# ybgA (Uncharacterized protein YbgA), Escherichia coli

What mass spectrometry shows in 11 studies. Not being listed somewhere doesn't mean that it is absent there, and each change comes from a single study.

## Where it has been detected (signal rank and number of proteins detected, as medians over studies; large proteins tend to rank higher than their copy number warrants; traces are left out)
* cultured cells [rank 1100 of 2300 (7 studies, 320 to 1600)]
* biofilm [rank 1400 of 2400 (1 study)]
* cultured cells (Escherichia coli with Escherichia phage hildybeyeler) [rank 1400 of 2400 (1 study)]

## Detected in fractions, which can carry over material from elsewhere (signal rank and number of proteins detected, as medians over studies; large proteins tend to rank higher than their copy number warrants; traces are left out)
* cultured cells, protein aggregates [rank 600 of 2400 (1 study)]

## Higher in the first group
* editing-deficient IleRS vs wild-type IleRS, both with clpB deletion and norvaline added [Escherichia coli K-12 cells]: 1.6x (n=4)
* aerobic vs anaerobic growth, wild type [Escherichia coli K-12 MG1655 cells grown in MOPS glucose minimal medium]: 3.8x (n=3)
* tolC ybjP double deletion vs wild type, exponential phase [Escherichia coli BW25113 cells grown in Mueller Hinton broth, exponential phase]: quantified only in ΔtolC ΔybjP exponential (n=3)

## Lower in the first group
* hfq deletion vs wild type [Escherichia coli K-12 MG1655 cells grown in Gutnick minimal medium and nitrogen-starved for 24 h]: 3.5x (n=3)